## Mus musculus Peroxiredoxin-like 2C (Prxl2c)

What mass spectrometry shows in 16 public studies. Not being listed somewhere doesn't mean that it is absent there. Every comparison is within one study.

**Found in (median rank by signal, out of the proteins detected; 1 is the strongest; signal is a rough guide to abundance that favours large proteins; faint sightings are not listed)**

* gonadal adipose tissue; #2800 of 6400 (1 study)
* subcutaneous white adipose tissue; #3800 of 6100 (1 study)
* subcutaneous adipose tissue; #4700 of 8700 (1 study)
* visceral adipose tissue; #4700 of 8700 (1 study)
* liver; #4900 of 8600 (4 studies, 2700 to 6000)
* CD8+ T cells; #4700 of 7700 (1 study)
* fibroblasts; #4900 of 7900 (1 study)
* large intestine; #4800 of 7300 (1 study)
* brown adipose tissue; #5100 of 7900 (1 study)
* gonadal white adipocytes; #5300 of 7600 (1 study)

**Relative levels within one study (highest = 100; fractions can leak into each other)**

* brain 100, gonadal adipose tissue 89, subcutaneous white adipose tissue 64, large intestine 54, down to stomach 41

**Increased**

* Compound 27 Elovl1 inhibitor (7 days) vs vehicle, in membrane fraction of bone marrow cells from INR leukemic mice co-cultured with bone marrow endothelial cells: 2.1x (n=3)
* DSS colitis day 10 vs healthy, in decellularized extracellular matrix of colon from mice: 2.6x (n=5)
* Ctu1 knockout vs control, both DMSO, in mouse EPP2 pancreatic cancer cells with doxycycline-induced Cas9: 1.5x (n=5)
* Elp3 knockout vs control, both with 50 nM rapamycin, in mouse EPP2 pancreatic cancer cells with doxycycline-induced Cas9: 1.5x (n=5)
* with gut microbiota vs germ-free, both fed high linoleic safflower oil diet, in liver of mice: quantified only in MPF linoleic (n=5)
* cerulein-induced acute pancreatitis vs sham, in pancreas of mice: 1.6x (n=6)
* high-fat diet vs control diet, in visceral white adipose tissue of adult male C57BL/6 mice: 2.3x (n=6)
* high-fat diet in low responders vs control diet, in visceral white adipose tissue of adult male C57BL/6 mice: 2.2x (n=6)

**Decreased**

* day 3 vs day 0 of reprogramming, wild-type, in mouse embryonic fibroblasts and early iPSC colonies during reprogramming with Yamanaka factors: 5.5x (n=3)
* day 3 vs day 0 of reprogramming, CYLD-deficient, in mouse embryonic fibroblasts and early iPSC colonies during reprogramming with Yamanaka factors: 3.1x (n=3)
* medium from Atg7 knockout adipocytes vs medium from wild type adipocytes, both on high-fat diet, in medium conditioned for 24 h by gonadal white adipose tissue adipocytes from high-fat-diet-fed mice: 6x (n=4)